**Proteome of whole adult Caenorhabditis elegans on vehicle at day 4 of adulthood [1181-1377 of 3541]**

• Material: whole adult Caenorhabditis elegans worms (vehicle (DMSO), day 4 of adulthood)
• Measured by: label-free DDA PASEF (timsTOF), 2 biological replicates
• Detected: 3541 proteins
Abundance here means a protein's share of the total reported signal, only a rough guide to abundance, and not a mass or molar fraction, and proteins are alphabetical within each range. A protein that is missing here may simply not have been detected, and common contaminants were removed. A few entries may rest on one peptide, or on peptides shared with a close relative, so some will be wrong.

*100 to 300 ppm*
gene,name
agxt-1,Alanine--glyoxylate aminotransferase
arf-5,ADP-ribosylation factor
arx-7,Actin-related protein 2/3 complex subunit 5
bmk-1,Kinesin-like protein
C18B2.4,GRAM domain-containing protein
C24B9.3,VWFA domain-containing protein
C24G6.8,Probable peptidyl-tRNA hydrolase 2
C27B7.9,INSulin related
C27H6.8,MYG1 protein C27H6.8
C32E8.9,Ethylmalonyl-CoA decarboxylase
C46C2.5,DUF19 domain-containing protein
cap-1,F-actin-capping protein subunit alpha
CELE_F39H2.3,Aminomethyltransferase folate-binding domain-containing protein
CELE_F54E2.1,CUB_2 domain-containing protein
CELE_F57H12.6,DUF148 domain-containing protein
CELE_T07D3.9,HotDog ACOT-type domain-containing protein
CELE_T12D8.10,BolA family protein
CELE_T12D8.9,Protein PFC0760c-like
CELE_T23G11.7,Vacuolar protein sorting-associated protein VTA1 homolog
CELE_Y71G12B.10,hydroxymethylglutaryl-CoA lyase
cest-33,Esterase cest-33
chch-3,MICOS complex subunit MIC19
col-106,Nematode cuticle collagen N-terminal domain-containing protein
cpr-5,Cathepsin B-like cysteine proteinase 5
cpz-2,cathepsin X
cup-2,Derlin-1
ddi-1,Protein DDI1 homolog 1
ddx-17,RNA helicase
dlat-2,2-oxoacid dehydrogenase acyltransferase catalytic domain-containing protein
ech-5,"Enoyl-CoA hydratase, mitochondrial"
erh-2,Enhancer of rudimentary homolog 2
F37F2.2,Probable signal recognition particle 19 kDa protein
famh-136,FAM161 homolog famh-136
golg-4,GRIP domain-containing protein
grd-5,Ground-like domain-containing protein
gstk-1,Glutathione S-transferase kappa 1
hrde-1,Argonaute protein hrde-1
hsp-43,SHSP domain-containing protein
lsm-5,U6 snRNA-associated Sm-like protein LSm5
lsm-8,U6 snRNA-associated Sm-like protein LSm8
map-1,Methionine aminopeptidase
mcm-3,DNA replication licensing factor MCM3
mcm-7,DNA replication licensing factor MCM7
mev-1,"Succinate dehydrogenase cytochrome b560 subunit, mitochondrial"
mex-5,Zinc finger protein mex-5
mlc-2,Myosin regulatory light chain 2
mog-2,Probable U2 small nuclear ribonucleoprotein A'
mrps-17,Small ribosomal subunit protein uS17m
nog-1,Nucleolar GTP-binding protein 1
nova-1,K Homology domain-containing protein
npp-12,BIG2 domain-containing protein
npp-7,RanBP2-type domain-containing protein
nspg-13,DUF19 domain-containing protein
odr-8,Ufm1-specific protease
ora-1,Onchocerca Related Antigen family
pat-2,Integrin alpha pat-2
pfd-1,Probable prefoldin subunit 1
pfd-6,Probable prefoldin subunit 6
pgp-2,ABC-type xenobiotic transporter
pmp-5,ABC transporter domain-containing protein
pqn-83,CX domain-containing protein
rab-5,small monomeric GTPase
rpl-28,Large ribosomal subunit protein eL28
sec-24.1,Protein transport protein Sec24C
snr-1,Small nuclear ribonucleoprotein Sm D3
spp-15,Saposin B-type domain-containing protein
spt-5,Transcription elongation factor SPT5
stl-1,Stomatin-like protein stl-1
szy-2,Protein phosphatase inhibitor 2
taap-1,TAil-Anchored Protein
tax-6,Serine/threonine-protein phosphatase 2B catalytic subunit
tsp-15,Tetraspanin-15
txdc-17,Thioredoxin domain-containing protein 17
ubc-20,UBC core domain-containing protein
unc-43,Calcium/calmodulin-dependent protein kinase type II
Y45F10C.2,UPF0375 protein Y45F10C.2
ZK632.4,Probable mannose-6-phosphate isomerase
zmp-3,Matrix metalloproteinase-C

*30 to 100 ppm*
gene,protein
air-1,Aurora kinase
arx-2,Actin-related protein 2
arx-6,Probable actin-related protein 2/3 complex subunit 4
atg-3,Ubiquitin-like-conjugating enzyme ATG3
atln-1,GB1/RHD3-type G domain-containing protein
bicd-1,Protein bicaudal D homolog
C01B10.3,Endonuclease/exonuclease/phosphatase family protein
C01G8.1,Uncharacterized protein
C10C5.4,N-acyl-aliphatic-L-amino acid amidohydrolase
ccdc-47,PAT complex subunit CCDC47
cdc-42,Cell division control protein 42 homolog
CELE_F17A9.4,NADH:flavin oxidoreductase/NADH oxidase N-terminal domain-containing protein
CELE_F25H2.4,MPN domain-containing protein
CELE_F35D11.4,CYTH domain-containing protein
CELE_F40A3.6,Uncharacterized protein
CELE_F42C5.9,PH domain-containing protein
CELE_F57C2.4,Toxin
CELE_M142.5,AD domain-containing protein
CELE_R12E2.13,MIR domain-containing protein
CELE_R31.2,ANK_REP_REGION domain-containing protein
CELE_T02D1.8,DUF4440 domain-containing protein
CELE_T19D12.4,VWFA domain-containing protein
CELE_T24H7.2,Hypoxia up-regulated protein 1
CELE_T28D6.6,Developmentally-regulated GTP-binding protein 1
CELE_Y39G8B.1,NADP-dependent oxidoreductase domain-containing protein
CELE_Y46E12BL.2,Ribosomal RNA-processing protein 12-like conserved domain-containing protein
CELE_Y48G10A.1,S-formylglutathione hydrolase
CELE_Y53G8AR.6,SAP domain-containing protein
CELE_Y54H5A.2,Protein HGH1 homolog
CELE_Y7A5A.1,Delta(24)-sterol reductase
CELE_ZK909.3,"Guanosine-3',5'-bis(diphosphate) 3'-pyrophosphohydrolase MESH1"
clec-1,C-type lectin domain-containing protein
clec-190,C-type LECtin
clec-50,C-type lectin domain-containing protein
clec-91,C-type lectin domain-containing protein 91
cth-1,cystathionine gamma-lyase
cytb-5.1,Cytochrome b5
ddx-10,ATP-dependent RNA helicase
ddx-19,RNA helicase
dhc-1,"Dynein heavy chain, cytoplasmic"
did-2,Charged multivesicular body protein 1b
dif-1,Protein dif-1
dlg-1,Disks large homolog 1
dli-1,Dynein light intermediate chain
dnj-13,DnaJ homolog subfamily B member 13
ecps-1,Proteasome component Ecm29 N-terminal domain-containing protein
eftu-2,Tr-type G domain-containing protein
eif-2bepsilon,Translation initiation factor eIF2B subunit epsilon
eif-2Bgamma,Translation initiation factor eIF2B subunit gamma
emb-8,NADPH--cytochrome P450 reductase
emc-2,ER membrane protein complex subunit 2
F09B12.3,Putative phospholipase B-like 2
F10G2.1,UPF0376 protein F10G2.1
F52B11.2,Probable phosphomannomutase
F54D5.7,"Probable glutaryl-CoA dehydrogenase, mitochondrial"
fard-1,Fatty acyl-CoA reductase
gld-1,Female germline-specific tumor suppressor gld-1
glt-1,Excitatory amino acid transporter
gmps-1,Probable GMP synthase [glutamine-hydrolyzing]
gsp-1,Serine/threonine-protein phosphatase PP1-alpha
gst-10,Glutathione S-transferase P 10
gst-39,glutathione transferase
hxk-2,Phosphotransferase
K02D10.1,Putative NipSnap protein K02D10.1
K07C11.7,UPF0046 protein K07C11.7
K11H3.3,"Putative tricarboxylate transport protein, mitochondrial"
lec-10,Galectin
letm-1,Mitochondrial proton/calcium exchanger protein
lys-2,Lysozyme-like protein 2
manf-1,Mesencephalic astrocyte-derived neurotrophic factor homolog
maph-1.2,Microtubule-associated protein futsch
mrpl-12,"Mitochondrial Ribosomal Protein, Large"
msi-1,RNA-binding protein Musashi homolog 1
mtss-1,"Single-stranded DNA-binding protein, mitochondrial"
ncbp-2,Nuclear cap-binding protein subunit 2
nduf-6,"Probable NADH dehydrogenase [ubiquinone] iron-sulfur protein 6, mitochondrial"
nid-1,Nidogen
npl-4.1,Nuclear protein localization protein 4 homolog 1
npp-15,Nuclear pore complex protein 15
nrf-5,Nose resistant to fluoxetine protein 5
nspg-10,Secreted protein
pid-3,Protein pid-3
pro-3,Protein SDA1 homolog
puf-5,Pumilio domain-containing protein 5
qua-1,Protein qua-1
rad-23,UV excision repair protein RAD23
rae-1,mRNA export factor rae-1
rap-1,Ras-related protein Rap-1
riok-2,Serine/threonine-protein kinase RIO2
rips-1,Methyltransferase domain-containing protein
rme-2,EGF-like domain-containing protein
rsp-1,"Probable splicing factor, arginine/serine-rich 1"
rsp-6,"Probable splicing factor, arginine/serine-rich 6"
ruvb-1,RuvB-like 1
sar-1,Small COPII coat GTPase SAR1
sart-3,"Spliceosome associated factor 3, U4/U6 recycling protein"
scav-3,Sensory neuron membrane protein 2
scm-1,Secretory carrier-associated membrane protein
sds-22,Protein phosphatase 1 regulatory subunit SDS22 homolog
snf-3,Sodium- and chloride-dependent betaine transporter
snx-3,Sorting nexin-3
spg-7,AFG3-like protein spg-7
spig-1,Secreted protein
srlf-31,SXP/RAL-2 family protein Ani s 5-like cation-binding domain-containing protein
sup-36,SUPpressor
sysm-1,ShKT domain-containing protein
T03F6.3,Glucosamine-6-phosphate deaminase
tbcb-1,Tubulin-specific chaperone B
tiar-1,RRM domain-containing protein
timm-17B.1,Probable mitochondrial import inner membrane translocase subunit tim-17B.1
tomm-22,Mitochondrial import receptor subunit TOM22 homolog
uba-5,Ubiquitin-like modifier-activating enzyme 5
ubc-9,SUMO-conjugating enzyme UBC9
ubh-1,Ubiquitin carboxyl-terminal hydrolase
ufd-3,Ubiquitin fusion degradation protein 3 homolog
unc-32,V-type proton ATPase 116 kDa subunit a 1
unc-78,Actin-interacting protein 1
Y45G12B.3,"L-2-hydroxyglutarate dehydrogenase, mitochondrial"
Y51H4A.7,Probable urocanate hydratase